## Homo sapiens Dynactin subunit 6 (DCTN6) (entries 1 to 236 of 473)

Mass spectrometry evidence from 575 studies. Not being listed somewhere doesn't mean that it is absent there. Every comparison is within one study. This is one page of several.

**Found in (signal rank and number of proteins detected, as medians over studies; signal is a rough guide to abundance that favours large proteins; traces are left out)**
• telencephalic organoids: #560 of 5900 (1 study)
• neurons: #710 of 5800 (1 study)
• double-positive cells: #780 of 5800 (1 study)
• IMR-90 cells: #890 of 7500 (1 study)
• neutrophils: #1000 of 3800 (2 studies, 820 to 1200)
• HMEC-1 cells: #970 of 3300 (1 study)
• cerebral cortex: #1300 of 5600 (3 studies, 560 to 1500)
• cardiac endothelial cells: #1800 of 8400 (1 study)
• blood outgrowth endothelial cells: #1800 of 8300 (1 study)
• kidney endothelial cells: #1900 of 8500 (1 study)
• cultured adipocytes: #1600 of 6000 (1 study)
• brain endothelial cells: #1900 of 8500 (1 study)
• lung endothelial cells: #1900 of 8500 (1 study)
• liver endothelial cells: #1900 of 8400 (1 study)
• iPSC-derived dopaminergic neurons: #2000 of 8800 (1 study)
• HaCaT cells (Homo sapiens with Human alphaherpesvirus 1): #1800 of 6600 (1 study)
• placental villi (Homo sapiens with Zika virus): #1200 of 3200 (1 study)
• aortic endothelial cells: #2000 of 8600 (1 study)
• sperm: #1300 of 3600 (4 studies, 1100 to 3200)
• vertebra: #1700 of 5700 (1 study)
• coronary artery endothelial cells: #1600 of 4800 (2 studies, 1200 to 2000)
• jejunal enteroids: #1900 of 6700 (1 study)
• cholangiocytes: #2000 of 7500 (1 study)
• gingival fibroblasts (Homo sapiens with Human alphaherpesvirus 1): #1700 of 5200 (1 study)
• HFFF-TERT fibroblasts (Homo sapiens with human cytomegalovirus): #2000 of 7300 (1 study)
• pancreatic neuroendocrine neoplasm: #2000 of 7000 (1 study)
• skin fibroblasts: #1800 of 5700 (3 studies, 1300 to 2200)
• brainstem: #1500 of 4000 (1 study)
• foreskin fibroblasts: #2100 of 7200 (1 study)
• HT-1080 cells: #2200 of 8200 (3 studies, 2000 to 5600)
• microglia: #2100 of 7200 (1 study)
• neural stem cells: #2200 of 8400 (2 studies, 1600 to 2900)
• interventricular septum: #1800 of 5400 (1 study)
• stratum corneum: #1500 of 3500 (1 study)
• iPSC-derived neurons: #2100 of 6900 (5 studies, 1300 to 4400)
• frontal cortex: #1600 of 4100 (3 studies, 1100 to 1700)
• jejunal enterocytes: #2000 of 6200 (1 study)
• MD55A3 cells: #2200 of 7700 (1 study)
• colon: #1900 of 5800 (2 studies, 1400 to 2400)
• jejunal mucosa: #2000 of 6400 (1 study)
• lymphoma cell lines: #2400 of 9100 (1 study)
• skull: #1600 of 4200 (2 studies, 1600 to 1700)
• mobilized peripheral blood CD34+ cells: #2300 of 8300 (1 study)
• U-87 MG cells: #2300 of 7900 (2 studies, 1600 to 3000)
• brain microvascular endothelial cells: #2000 of 5900 (2 studies, 1400 to 2600)
• leukemic stem/progenitor cells: #2300 of 7800 (1 study)
• subcutaneous adipose tissue: #1800 of 4800 (2 studies, 1600 to 2000)
• iPSC-derived midbrain dopaminergic neurons: #2200 of 6800 (2 studies, 1100 to 3200)
• pluripotent stem cell-derived neurons: #1700 of 4100 (1 study)
• skin organoid epidermis: #2200 of 7100 (1 study)
• pheochromocytoma cells: #1600 of 3600 (1 study)
• SK-MEL-147 cells: #2400 of 8000 (1 study)
• adrenal medulla: #1300 of 2400 (1 study)
• endothelial colony forming cells: #2500 of 8300 (1 study)
• iPSC-derived midbrain progenitor cells: #2200 of 6700 (1 study)
• stem cell-derived cerebral organoids: #2000 of 5600 (1 study)
• HFF-1 cells: #2300 of 6500 (2 studies, 1800 to 2800)
• LPS141 cells: #2300 of 6600 (1 study)
• germinal vesicle oocytes: #2300 of 6000 (1 study)
• brain organoids (Homo sapiens with Oropouche virus): #2100 of 5200 (1 study)
• left ventricle myocardium: #1500 of 2700 (1 study)
• keratinocytes: #1800 of 3900 (2 studies, 1700 to 1900)
• articular chondrocytes: #2500 of 7200 (1 study)
• bronchial epithelial cells (Homo sapiens with Severe acute respiratory syndrome-related coronavirus): #2200 of 5400 (1 study)
• hippocampal graft (Homo sapiens with Mus musculus): #2600 of 7600 (1 study)
• perirhinal cortex: #2100 of 4900 (1 study)
• blood: #1800 of 3400 (1 study)
• BLM cells: #2700 of 7700 (1 study)
• neural progenitor cells: #2700 of 7300 (3 studies, 1100 to 3700)
• SK-N-BE(2) cells: #2500 of 6600 (2 studies, 1300 to 3700)
• WI-38 cells: #1600 of 2500 (1 study)
• bronchial epithelial cells: #2300 of 5500 (1 study)
• HEL cells: #2300 of 5500 (1 study)
• synovial fibroblasts: #2000 of 4100 (2 studies, 1500 to 2500)
• right ventricle myocardium: #1600 of 2600 (1 study)
• pericytes (Homo sapiens with Human immunodeficiency virus 1 with Severe acute respiratory syndrome coronavirus 2): #2600 of 6500 (1 study)
• HUVEC: #2600 of 6500 (5 studies, 1900 to 3600)
• LX-2 cells: #2700 of 7300 (2 studies, 2100 to 3300)
• NCI-H1975 cells: #2900 of 7900 (1 study)
• iPSC-derived neural cells: #2900 of 8300 (1 study)
• aortic smooth muscle cells: #2300 of 5300 (1 study)
• RPE1 cells: #2200 of 4600 (3 studies, 1600 to 2400)
• embryoid bodies: #2800 of 7200 (1 study)
• melanoma: #2800 of 7300 (3 studies, 2400 to 4500)
• EBC-1 cells: #2700 of 7100 (1 study)
• pelvis: #2400 of 5400 (1 study)
• dentate gyrus: #2300 of 4900 (1 study)
• pancreatic tumor: #3000 of 8200 (2 studies, 2100 to 3900)
• pericytes (Homo sapiens with Severe acute respiratory syndrome coronavirus 2): #2700 of 6500 (1 study)
• dermal fibroblasts: #2400 of 5000 (7 studies, 1800 to 3500)
• pericytes: #2700 of 6500 (1 study)
• left ventricle: #2500 of 5600 (4 studies, 2100 to 3300)
• brain: #2400 of 4900 (4 studies, 1100 to 3800)
• olfactory bulb: #1900 of 3000 (2 studies, 1700 to 2000)
• breast: #2800 of 6600 (2 studies, 1700 to 3800)
• iPSC-derived astrocytes (Homo sapiens with JC polyomavirus): #3000 of 7600 (1 study)
• bronchial epithelial cells (Homo sapiens with Severe acute respiratory syndrome coronavirus 2): #2500 of 5400 (1 study)
• THP-1 macrophages (Homo sapiens with Vaccinia virus): #2900 of 7200 (1 study)
• meninges: #1800 of 2800 (2 studies, 1700 to 1900)
• femoral artery: #2100 of 3600 (1 study)
• urinary bladder: #2300 of 4600 (1 study)
• white matter: #2500 of 5200 (2 studies, 2200 to 2700)
• THP-1 cells (Homo sapiens with Mycobacterium marinum): #1900 of 3100 (1 study)
• kidney: #2600 of 5400 (2 studies, 2200 to 2900)
• NB1 cells: #3200 of 8300 (2 studies, 2300 to 4100)
• lung: #3400 of 9800 (2 studies, 1600 to 5300)
• GSC456 glioblastoma stem cells: #2900 of 7000 (1 study)
• SiHa cells (Homo sapiens with Human papillomavirus type 16): #2200 of 3900 (1 study)
• iPSC-derived cardiomyocytes: #2800 of 6400 (4 studies, 930 to 4100)
• cartilage chondrocytes: #1900 of 3100 (1 study)
• differentiated neural progenitor cells: #2700 of 5900 (1 study)
• paraganglioma: #2100 of 3500 (1 study)
• pancreatic duct-like organoids: #2500 of 5200 (2 studies, 2500 to 2600)
• EA.hy926 cells: #3100 of 7900 (2 studies, 2000 to 4200)
• temporal artery: #2300 of 4200 (1 study)
• liver: #2400 of 4800 (3 studies, 2200 to 4800)
• prefrontal cortex: #3300 of 8500 (1 study)
• H1299 cells: #3100 of 7500 (2 studies)
• bone marrow mesenchymal stromal cells: #2700 of 5800 (1 study)
• A2780 cells: #3100 of 7600 (2 studies, 2800 to 3400)
• U2OS cells: #3100 of 7400 (7 studies, 2000 to 5000)
• lung microvascular endothelial cells: #2400 of 4600 (1 study)
• MEG-01 cells: #3000 of 7300 (2 studies, 2300 to 3800)
• monocyte-derived macrophages: #2700 of 5700 (4 studies, 2100 to 3200)
• Flp-In 293 cells: #3100 of 7700 (1 study)
• prostate cancer organoids: #3000 of 7100 (1 study)
• HFF-1 cells (Homo sapiens with Monkeypox virus): #2000 of 3000 (1 study)
• parietal cortex: #2200 of 3700 (1 study)
• GAMG cells: #3100 of 7400 (1 study)
• mammary xenograft tumor (Homo sapiens with Mus musculus): #3200 of 8100 (1 study)
• kidney organoids: #2100 of 3500 (1 study)
• diffuse intrinsic pontine glioma cells: #2100 of 3300 (1 study)
• frontal lobe: #2000 of 2900 (1 study)
• NCI-H292 cells: #2800 of 6000 (1 study)
• entorhinal cortex: #2500 of 4800 (1 study)
• cerebral organoids: #3000 of 6800 (5 studies, 2500 to 3300)
• HMy2.C1R cells: #3200 of 7700 (1 study)
• SNU-C5 cells (Homo sapiens with Escherichia coli): #3500 of 9100 (1 study)
• motor cortex: #2000 of 3000 (1 study)
• skin: #2400 of 4200 (4 studies, 1500 to 2800)
• THP-1 macrophages: #2800 of 5500 (5 studies, 2000 to 3100)
• HFFF-TERT fibroblasts (Homo sapiens with Human betaherpesvirus 5): #3100 of 7000 (2 studies, 2500 to 3700)
• HEK293T cells: #3000 of 6400 (21 studies, middle half 2500 to 3700)
• bone marrow mesenchymal progenitor cells: #2200 of 3500 (1 study)
• monocytes: #2300 of 3900 (1 study)
• Jurkat cells: #3200 of 7500 (8 studies, middle half 2500 to 3900)
• kidney tubulointerstitium: #3100 of 6800 (1 study)
• SK-MEL-28 cells: #3900 of 11000 (1 study)
• iPSC-derived myoblasts: #2800 of 5700 (1 study)
• Ewing sarcoma xenograft tumors (Homo sapiens with Mus musculus): #2800 of 5600 (1 study)
• dental pulp stem cells: #2500 of 4400 (1 study)
• H441 cells: #3300 of 7700 (2 studies, 3200 to 3400)
• SNU-C5 cells: #3400 of 8000 (1 study)
• dermal lymphatic endothelial cells: #2600 of 4600 (1 study)
• MRC-5 cells (Homo sapiens with Simian adenovirus Y25 with Severe acute respiratory syndrome coronavirus 2): #2900 of 5900 (1 study)
• thoracic aorta: #3100 of 6800 (1 study)
• hematopoietic stem cells: #2200 of 3500 (1 study)
• MDA-MB-231 cells: #2900 of 5900 (16 studies, middle half 2600 to 3800)
• T-ALL cells: #3300 of 7500 (1 study)
• meibomian gland carcinoma cells: #2300 of 3800 (1 study)
• bone marrow mesenchymal stem cells: #3200 of 7100 (1 study)
• induced neurons: #2900 of 5900 (5 studies, 1800 to 4100)
• myocardium: #3000 of 6000 (1 study)
• osteoblasts: #3300 of 7100 (1 study)
• coronary artery smooth muscle cells: #2300 of 3600 (2 studies, 2100 to 2600)
• A375R cells: #2900 of 5600 (1 study)
• MRC-5 cells: #3000 of 5900 (1 study)
• HEK293 cells: #3300 of 7100 (25 studies, middle half 2400 to 3800)
• mesenchymal stem cells: #2900 of 5400 (2 studies, 2200 to 3600)
• hepatic stellate cells: #3100 of 6400 (1 study)
• NCI-H2030 cells: #2900 of 5600 (2 studies, 2600 to 3200)
• OECM-1 cells: #3200 of 6700 (1 study)
• trophectoderm-like cells: #3700 of 8600 (1 study)
• transplanted colon organoids: #3200 of 6700 (1 study)
• metastatic pancreatic ductal adenocarcinoma tumor: #3300 of 7000 (1 study)
• occipital artery: #2600 of 4200 (1 study)
• A431 cells: #3500 of 7900 (3 studies, 2300 to 4300)
• intermediate monocytes: #2600 of 4100 (1 study)
• occipital cortex: #2500 of 3800 (1 study)
• hippocampus: #2600 of 4200 (3 studies, 2400 to 2800)
• LGG275 astrocytoma cells: #2900 of 5300 (1 study)
• A549 cells (Homo sapiens with Influenza A virus): #3700 of 8600 (3 studies, 2900 to 4700)
• BT-474 cells: #3600 of 8000 (2 studies, 2500 to 4700)
• COR-L24 cells: #3700 of 8500 (1 study)
• anterior lens capsule: #3000 of 5500 (1 study)
• synovial membrane: #3400 of 7000 (1 study)
• Ewing sarcoma cells: #3500 of 7300 (1 study)
• A375 cells: #3200 of 6200 (7 studies, 2400 to 5000)
• U251 cells: #3000 of 5400 (1 study)
• iPSC-derived microglia: #3300 of 6700 (2 studies, 3100 to 3500)
• A549 cells (Homo sapiens with Simian adenovirus Y25 with Severe acute respiratory syndrome coronavirus 2): #3300 of 6400 (1 study)
• liver metastasis: #3400 of 7000 (1 study)
• DLD-1 cells: #3900 of 8900 (3 studies, 2800 to 4200)
• intestinal organoid monolayers (Homo sapiens with microbial community): #3300 of 6300 (1 study)
• premotor cortex: #2500 of 3700 (1 study)
• A549 cells: #3600 of 7400 (13 studies, middle half 3200 to 4300)
• MCF10A cells: #3600 of 7400 (3 studies, 3500 to 4900)
• AGS cells: #3000 of 5300 (3 studies, 2200 to 3500)
• T cells: #3000 of 5300 (2 studies, 3000 to 3100)
• HSMM-C3 cells: #2700 of 4100 (1 study)
• aortic valve: #2600 of 3800 (1 study)
• RD cells: #3700 of 7700 (2 studies, 3400 to 4000)
• LS180 cells: #4400 of 11000 (1 study)
• kidney tubules: #3000 of 5000 (1 study)
• BT40 cells: #2900 of 4600 (1 study)
• ovarian clear cell carcinoma cells: #3300 of 6100 (1 study)
• pancreatic stellate cells: #2700 of 4200 (1 study)
• umbilical vein endothelial cells: #3200 of 5900 (2 studies, 3200 to 3300)
• SK-N-BE(2)-C cells: #2900 of 4700 (1 study)
• head and neck squamous cell carcinoma tumor: #4100 of 9200 (1 study)
• HepG2 cells: #3700 of 7800 (11 studies, middle half 3200 to 4700)
• iPSC-derived neuronal cells: #3700 of 7600 (1 study)
• MOLT-4 cells: #3200 of 5600 (2 studies, 2500 to 3800)
• HaCaT cells: #3900 of 8400 (3 studies, 1900 to 4000)
• HAP1 cells: #3600 of 7100 (7 studies, 2000 to 4200)
• hTERT RPE-1 cells: #3800 of 7800 (2 studies, 2900 to 4600)
• SNU-423 cells: #3500 of 6600 (1 study)
• SaOS-2 cells: #3600 of 7000 (1 study)
• MM.1S cells: #3400 of 6400 (6 studies, 2300 to 5000)
• valve interstitial cells: #3700 of 7600 (1 study)
• QBI-293 cells: #3600 of 7000 (1 study)
• blood neutrophils: #2800 of 4200 (4 studies, 1800 to 3100)
• PC-3 cells: #3700 of 7500 (5 studies, 2600 to 4600)
• HPNE cells: #3000 of 4900 (1 study)
• giant cell tumor of bone cells: #3600 of 7000 (1 study)
• colon cancer cells: #3400 of 6100 (1 study)
• AC16 cells: #3500 of 6500 (2 studies, 3300 to 3700)
• WM239A cells: #3700 of 7200 (1 study)
• mammary epithelial and breast cancer cell lines: #2900 of 4300 (1 study)
• lung adenocarcinoma cells: #3700 of 7100 (2 studies, 3500 to 3900)
• carotid atherosclerotic plaque: #2900 of 4400 (1 study)
• right atrium: #3200 of 5200 (2 studies, 2800 to 3500)
• fibroblasts (Homo sapiens with human cytomegalovirus): #3600 of 6600 (1 study)
• temporal cortex: #3200 of 5300 (1 study)
• 1BR3-hTERT cells: #3800 of 7400 (1 study)
• HCT116 cells: #3600 of 6700 (15 studies, middle half 3500 to 4100)